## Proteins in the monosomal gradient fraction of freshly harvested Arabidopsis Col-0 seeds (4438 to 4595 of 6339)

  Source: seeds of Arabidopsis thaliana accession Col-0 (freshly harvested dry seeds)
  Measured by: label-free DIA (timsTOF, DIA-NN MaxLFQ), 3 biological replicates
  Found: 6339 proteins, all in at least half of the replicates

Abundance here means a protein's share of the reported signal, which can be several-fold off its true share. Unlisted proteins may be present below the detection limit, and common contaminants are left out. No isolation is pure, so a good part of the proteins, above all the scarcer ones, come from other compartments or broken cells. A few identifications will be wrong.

Tetraspanin-4 (TET4) [Q9LSS4]: 6.7 ppm, usual location: membrane; At4g01560 (MEE49) [Q9M125]: 6.7 ppm; Probable apyrase 7 (APY7) [F4JSH1]: 6.6 ppm, usual location: membrane; Chitin elicitor receptor kinase 1 (CERK1) [A8R7E6]: 6.6 ppm, usual location: cell membrane; RNA-binding (RRM/RBD/RNP motifs) family protein (HLP1) [Q9FM47]: 6.6 ppm, seen in 2 of 3; AT5g53310/K19E1_11 (At5g53310) [Q9ASY2]: 6.6 ppm; Probable protein phosphatase 2C 59 (WIN2) [Q8RXV3]: 6.6 ppm; Chaperone DnaJ-domain superfamily protein (SDJ2) [A0A1P8B2U5]: 6.6 ppm; Uncharacterized protein At1g01500 (At1g01500) [Q8GUH2]: 6.6 ppm, usual location: membrane; GLABROUS1 enhancer-binding protein-like (GEBPL) [Q9SB42]: 6.6 ppm, seen in 2 of 3, usual location: nucleus; Histidinol-phosphate aminotransferase 1, chloroplastic (HISN6A/HISN6B) [B9DHD3]: 6.6 ppm, usual location: plastid and chloroplast; Mechanosensitive ion channel protein 1, mitochondrial (MSL1) [Q8VZL4]: 6.6 ppm, usual location: mitochondrion; AT-hook motif nuclear-localized protein 19 (AHL19) [Q9SR17]: 6.6 ppm, usual location: nucleus; Signal recognition particle subunit SRP54, chloroplastic (FFC) [P37107]: 6.6 ppm, usual location: plastid and chloroplast; Squalene epoxidase 1 (SQE1) [Q9SM02]: 6.6 ppm, seen in 2 of 3, usual location: membrane; Protein CLMP1 (CLMP1) [O48802]: 6.6 ppm, usual location: cytoplasm; Small ribosomal subunit protein mS86 (RBG6) [Q9FZ84]: 6.6 ppm, usual location: mitochondrion; Protein REDUCED CHLOROPLAST COVERAGE 2 (REC2) [F4JKH6]: 6.6 ppm, usual location: nucleus and cytoplasm; BAG family molecular chaperone regulator 6 (BAG6) [O82345]: 6.6 ppm; 3-isopropylmalate dehydrogenase 2, chloroplastic (IMDH2) [P93832]: 6.6 ppm, usual location: plastid and chloroplast; Cysteine and histidine-rich domain-containing protein RAR1 (RAR1) [Q9SE33]: 6.6 ppm; HVA22-like protein k (HVA22K) [Q6NLY8]: 6.6 ppm; DNAJ heat shock family protein (At5g01390) [Q9M034]: 6.6 ppm; Reticulon-like protein B8 (RTNLB8) [Q9SS37]: 6.6 ppm, usual location: endoplasmic reticulum; Pentatricopeptide repeat-containing protein At4g35850, mitochondrial (At4g35850) [Q8VYR5]: 6.5 ppm, usual location: mitochondrion; Ubiquitin carboxyl-terminal hydrolase (UCH1) [Q9FFF2]: 6.5 ppm, seen in 2 of 3, usual location: nucleus and cytoplasm; SH3 domain-containing protein 3 (SH3P3) [Q8L7W0]: 6.5 ppm, usual location: cytoplasmic vesicle and clathrin-coated vesicle; Exostosin family protein (At4g32790) [O65522]: 6.5 ppm, seen in 2 of 3.
Glutathione S-transferase U7 (GSTU7) [Q9ZW24]: 6.5 ppm, usual location: cytoplasm and cytosol; Bifunctional protein FolD 1, mitochondrial (FOLD1) [A2RVV7]: 6.5 ppm, usual location: mitochondrion; At5g22100 (At5g22120) [Q9C576]: 6.5 ppm; Topless-related protein 3 (TPR3) [Q84JM4]: 6.5 ppm, usual location: nucleus; PTI1-like tyrosine-protein kinase 3 (PTI13) [B9DFG5]: 6.5 ppm, usual location: cell membrane; LIM domain-containing protein WLIM1 (WLIM1) [Q94JX5]: 6.5 ppm, usual location: cytoplasm and cytoskeleton; Transducin family protein / WD-40 repeat family protein (At3g21540) [Q9LVF2]: 6.5 ppm, seen in 2 of 3; Zinc finger CCCH domain-containing protein 63 (ZFWD2) [Q9FNZ1]: 6.5 ppm; E3 ubiquitin-protein ligase PRT6 (PRT6) [F4KCC2]: 6.5 ppm; Protein NAR1 (NAR1) [Q94CL6]: 6.5 ppm, usual location: nucleus and cytoplasm; Probable arabinosyltransferase ARAD2 (ARAD2) [Q9FLA5]: 6.5 ppm, usual location: Golgi; Exocyst complex component EXO70B1 (EXO70B1) [Q9FGH9]: 6.5 ppm, usual location: cytoplasmic vesicle and phagosome; peptidylprolyl isomerase (At2g30695) [Q945Q5]: 6.5 ppm; Probable fructokinase-4 (At3g59480) [Q9M1B9]: 6.5 ppm; Eukaryotic initiation factor 4A-3 (TIF4A-3) [Q9CAI7]: 6.5 ppm, usual location: cytoplasm; Probable inactive ATP-dependent zinc metalloprotease FTSHI 4, chloroplastic (FTSHI4) [F4KF14]: 6.5 ppm, usual location: plastid and chloroplast; Cell division protein FtsZ homolog 2-2, chloroplastic (FTSZ2-2) [Q9LXJ0]: 6.5 ppm, usual location: plastid and chloroplast; Protein KTI12 homolog (KTI12) [Q9LMH0]: 6.5 ppm, usual location: cytoplasm and nucleus; 1,4-dihydroxy-2-naphthoyl-CoA thioesterase 1 (DHNAT1) [Q9SX65]: 6.5 ppm, usual location: peroxisome; Signal peptidase complex subunit 1 (At2g22425) [Q944J0]: 6.5 ppm, usual location: endoplasmic reticulum; Phosphatidylinositol 3-kinase VPS34 (VPS34) [P42339]: 6.5 ppm; ABC transporter B family member 29, chloroplastic (ABCB29) [Q9LZB8]: 6.5 ppm, usual location: plastid and chloroplast; At3g06170 (At3g06170) [Q494Q0]: 6.4 ppm; Maltase-glucoamylase, intestinal protein (MPA22.2) [Q8RWG7]: 6.4 ppm, seen in 2 of 3; Pentatricopeptide repeat (PPR) superfamily protein (At1g64430) [Q8VYZ8]: 6.4 ppm; Chromatin-remodeling ATPase INO80 (INO80) [Q8RXS6]: 6.4 ppm, seen in 2 of 3, usual location: nucleus; Thioredoxin-like protein Clot (At5g42850) [Q9FMN4]: 6.4 ppm, seen in 2 of 3; AMSH-like ubiquitin thioesterase 1 (AMSH1) [Q8VYB5]: 6.4 ppm, seen in 2 of 3, usual location: membrane and cytoplasm.
Alpha/beta-Hydrolases superfamily protein (At1g29840) [F4I353]: 6.4 ppm; Protein LPA3 (LPA3) [Q8H0W0]: 6.4 ppm, usual location: plastid and chloroplast; Polyribonucleotide nucleotidyltransferase 2, mitochondrial (PNP2) [Q9S7G6]: 6.4 ppm, usual location: mitochondrion; Calcineurin B-like protein 2 (CBL2/CBL3) [Q8LAS7]: 6.4 ppm, usual location: vacuole; GYF domain-containing protein (At1g24300) [F4I983]: 6.4 ppm, seen in 2 of 3; Vacuolar sorting protein 39 (VPS39) [Q8L5Y0]: 6.4 ppm, usual location: cytoplasm and vacuole; Myrosinase 2 (TGG2) [Q9C5C2]: 6.4 ppm; Exocyst complex component SEC5B (SEC5B) [F4HWE6]: 6.4 ppm; Protein STRICTOSIDINE SYNTHASE-LIKE 8 (SSL8) [Q9M1J7]: 6.4 ppm, usual location: vacuole; Rhomboid-like protein 18 (RBL18) [Q8RXQ2]: 6.4 ppm, usual location: membrane; Phox domain-containing protein (SNX4) [F4IJE1]: 6.4 ppm; DNA-directed RNA polymerase family protein (ATRPAC42) [Q9C6C2]: 6.4 ppm; NPL4-like protein 1 (At3g63000) [Q9LYC2]: 6.4 ppm; Serine carboxypeptidase-like 27 (SCPL27) [Q9SFB5]: 6.3 ppm, usual location: secreted; Vacuolar protein sorting-associated protein 41 homolog (VPS41) [P93043]: 6.3 ppm; AT5g20600/F7C8_190 (At5g20600) [Q8RY12]: 6.3 ppm; At5g04070 (At5g04070) [Q6NLR7]: 6.3 ppm; S-adenosyl-L-methionine-dependent methyltransferases superfamily protein (At4g22530) [Q9SUW6]: 6.3 ppm; Eukaryotic translation initiation factor SUI1 family protein (At1g71350) [Q0WUR1]: 6.3 ppm; NEDD8-activating enzyme E1 regulatory subunit AXL (AXL1) [Q9ZV69]: 6.3 ppm, usual location: nucleus; Probable acyl-activating enzyme 16, chloroplastic (AAE16) [Q9LK39]: 6.3 ppm, usual location: plastid and chloroplast; Actin-related protein 3 (ARP3) [Q9SAF1]: 6.3 ppm, usual location: cytoplasm and cytoskeleton; Protein REBELOTE (RBL) [Q0WVH0]: 6.3 ppm, usual location: nucleus and nucleolus; Uridine kinase-like protein 3 (UKL3) [Q8VYB2]: 6.3 ppm; Small ribosomal subunit protein bS18c (At1g07210) [Q9LML3]: 6.3 ppm; Probable serine/threonine-protein kinase At1g54610 (At1g54610) [Q9ZVM9]: 6.3 ppm; Protein SLOW WALKER 2 (SWA2) [F4IDC2]: 6.3 ppm, usual location: nucleus and nucleolus; Structural maintenance of chromosomes protein 1 (SMC1) [Q6Q1P4]: 6.3 ppm, usual location: nucleus and chromosome.
UDP-glycosyltransferase 71C3 (UGT71C3) [Q9LML7]: 6.3 ppm; Pectin lyase-like superfamily protein (F9D16.290) [Q9SUP5]: 6.3 ppm; Auxin-binding protein 1 (ERABP1) [P33487]: 6.3 ppm, usual location: endoplasmic reticulum and cell membrane; Alcohol dehydrogenase-like 5 (At4g22110) [Q0V7W6]: 6.3 ppm, seen in 2 of 3, usual location: cytoplasm; Thiol protease aleurain (ALEU) [Q8H166]: 6.3 ppm, usual location: vacuole; Transcriptional corepressor LEUNIG_HOMOLOG (LUH) [O48847]: 6.3 ppm, usual location: nucleus; Transmembrane protein (At1g74530) [Q0WPJ3]: 6.3 ppm; Calcium-dependent protein kinase 5 (CPK5/CPK6) [Q38871]: 6.3 ppm, usual location: membrane; Homogentisate solanesyltransferase, chloroplastic (HST) [Q1ACB3]: 6.3 ppm, usual location: plastid and chloroplast; Putative clathrin assembly protein At2g01600 (At2g01600) [Q8LBH2]: 6.3 ppm, usual location: membrane and clathrin-coated pit; Zinc knuckle (CCHC-type) family protein (TZP) [Q9FIX7]: 6.2 ppm; Arogenate dehydratase 3, chloroplastic (ADT3) [Q9ZUY3]: 6.2 ppm, usual location: plastid and chloroplast; NAD(P)-binding Rossmann-fold superfamily protein (At4g11410) [Q9LDY7]: 6.2 ppm, seen in 2 of 3; DEAD-box ATP-dependent RNA helicase 17 (RH17) [Q7XJN0]: 6.2 ppm; AT3g07470/F21O3_18 (At3g07470) [Q94AG1]: 6.2 ppm; Cycloartenol-C-24-methyltransferase (SMT1) [Q9LM02]: 6.2 ppm; TOM1-like protein 3 (TOL3) [Q9LPL6]: 6.2 ppm, usual location: membrane; Endoplasmic reticulum oxidoreductin-2 (AERO2) [Q7X9I4]: 6.2 ppm, usual location: endoplasmic reticulum; FAD/NAD(P)-binding oxidoreductase family protein (CTF2A) [Q9ZQN9]: 6.2 ppm; La protein 1 (LA1) [Q93ZV7]: 6.2 ppm, usual location: nucleus and nucleoplasm; Protein disulfide isomerase-like 1-5 (PDIL1-5) [A3KPF5]: 6.2 ppm, usual location: endoplasmic reticulum; Leucine-rich repeat protein kinase family protein (At1g10850) [Q940B9]: 6.2 ppm; UBP1-associated protein 2B (UBA2B/UBA2A) [O80678]: 6.2 ppm, usual location: nucleus; Thiol-disulfide oxidoreductase LTO1 (LTO1) [Q8L540]: 6.2 ppm, usual location: plastid and chloroplast; Putative metal tolerance protein C3 (MTPC3) [Q9M2P2]: 6.2 ppm, seen in 2 of 3, usual location: vacuole; Metal transporter Nramp6 (NRAMP6) [Q9S9N8]: 6.2 ppm, usual location: endomembrane system; Serine carboxypeptidase-like 46 (SCPL46) [Q8VY01]: 6.2 ppm, usual location: secreted; Monosaccharide-sensing protein 2 (MSSP2) [Q8LPQ8]: 6.2 ppm, usual location: vacuole.
NAD-dependent protein deacylase SRT2 (SRT2) [Q94AQ6]: 6.2 ppm, usual location: mitochondrion and nucleus; Protein COP1 SUPPRESSOR 2 (CSU2) [F4HVZ5]: 6.2 ppm, usual location: nucleus; Mediator of RNA polymerase II transcription subunit 16 (MED16) [F4JGZ1]: 6.2 ppm, usual location: nucleus; Probable receptor-like protein kinase At1g30570 (At1g30570) [Q9SA72]: 6.2 ppm, usual location: cell membrane; Protein NLP8 (NLP8) [O22864]: 6.2 ppm, seen in 2 of 3, usual location: nucleus; LRR repeats and ubiquitin-like domain-containing protein At2g30105 (At2g30105) [P0C895]: 6.2 ppm; Cyclin-dependent kinase C-1 (CDKC-1) [Q9LFT8]: 6.2 ppm; Vacuolar sorting protein 3 (VPS3) [F4I312]: 6.2 ppm, usual location: endosome membrane and cytoplasm; Serine acetyltransferase 5 (SAT5) [Q42538]: 6.1 ppm, usual location: cytoplasm; Protein PAM71-homolog, chloroplastic (PAM71-HL) [Q9T0H9]: 6.1 ppm, seen in 2 of 3, usual location: plastid and chloroplast; Expressed protein (At2g25670) [Q9SL96]: 6.1 ppm; Galactose oxidase/kelch repeat superfamily protein (At2g36360) [F4IMW3]: 6.1 ppm; Nuclear pore complex protein NUP98A (NUP98A) [Q8RY25]: 6.1 ppm, usual location: nucleus and nuclear pore complex; NAD(P)-binding Rossmann-fold superfamily protein (ROQH) [F4JSP1]: 6.1 ppm; Transcription initiation factor TFIID subunit 15b (TAF15B) [Q94KD0]: 6.1 ppm, seen in 2 of 3, usual location: nucleus; Carbon catabolite repressor protein 4 homolog 1 (CCR4-1) [Q8W0Z9]: 6.1 ppm, usual location: nucleus and cytoplasm; Putative methylesterase 14, chloroplastic (MES14) [Q9FVW3]: 6.1 ppm, seen in 2 of 3, usual location: plastid and chloroplast; FAD/NAD(P)-binding oxidoreductase family protein (CTF2B) [O82384]: 6.1 ppm; Plastid transcriptionally active 3 (PTAC3) [F4J3M2]: 6.1 ppm, seen in 2 of 3; Asparagine--tRNA ligase, chloroplastic/mitochondrial (SYNO) [O48593]: 6.1 ppm, usual location: plastid and chloroplast; Magnesium transporter MRS2-10 (MRS2-10) [Q9SAH0]: 6.1 ppm, usual location: cell membrane; S-adenosyl-L-methionine-dependent methyltransferases superfamily protein (At3g17365) [F4J554]: 6.1 ppm; Peptidyl-prolyl cis-trans isomerase FKBP20-1 (FKBP20-1) [Q9M2S7]: 6.1 ppm; Glutamate-1-semialdehyde 2,1-aminomutase 2, chloroplastic (GSA2) [Q42522]: 6.1 ppm, usual location: plastid and chloroplast; COP9 signalosome complex subunit 6a (CSN6A) [Q8W206]: 6.1 ppm, usual location: cytoplasm and nucleus; Receptor-like kinase TMK4 (TMK4) [Q9LK43]: 6.1 ppm, usual location: membrane; AT4g33140/F4I10_70 (At4g33140) [Q93ZF7]: 6.1 ppm, seen in 2 of 3; Ethylene-responsive transcription factor RAP2-1 (RAP2-1) [Q8LC30]: 6.1 ppm, usual location: nucleus.
At4g32290 (At4g32290) [O49362]: 6.1 ppm; Phytochrome C (PHYC) [P14714]: 6.1 ppm, seen in 2 of 3; Protein ESMERALDA 1 (ESMD1) [Q9ZVF7]: 6.1 ppm, usual location: Golgi; OVARIAN TUMOR DOMAIN-containing deubiquitinating enzyme 11 (OTU11) [Q0V869]: 6.1 ppm, seen in 2 of 3; Aberrant root formation protein 4 (ALF4) [Q84VX3]: 6 ppm, usual location: nucleus; DNA N(6)-methyladenine demethylase ALKBH1C (ALKBH1C) [Q9LJH2]: 6 ppm, seen in 2 of 3, usual location: nucleus and cytoplasm; Plant intracellular Ras-group-related LRR protein 9 (PIRL9) [Q8VYG9]: 6 ppm; Cytochrome P450 71A19 (CYP71A19) [Q9T0K0]: 6 ppm, usual location: membrane; Leucine-rich repeat family protein (At4g03010) [Q9ZT98]: 6 ppm, seen in 2 of 3; Heat shock 70 kDa protein 16 (HSP70-16) [Q9SAB1]: 6 ppm; At3g13800 (At3g13800) [Q570G3]: 6 ppm; Uncharacterized protein At5g64816 (At5g64816) [Q8L8Q8]: 6 ppm, seen in 2 of 3; Seipin-2 (SEI2) [F4I340]: 6 ppm, usual location: endoplasmic reticulum; Alpha/beta-Hydrolases superfamily protein (At3g23540) [Q6NKN2]: 6 ppm; Autophagy-related protein 8h (ATG8H) [Q8S925]: 6 ppm, usual location: cytoplasmic vesicle and autophagosome membrane; Trifunctional UDP-glucose 4,6-dehydratase/UDP-4-keto-6-deoxy-D-glucose 3,5-epimerase/UDP-4-keto-L-rhamnose-reductase RHM2 (RHM2) [Q9LPG6]: 6 ppm; RGS1-HXK1-interacting protein 1 (RHIP1) [Q84K90]: 6 ppm; Protein trichome berefringence-like 7 (TBL7) [F4I037]: 6 ppm, usual location: membrane.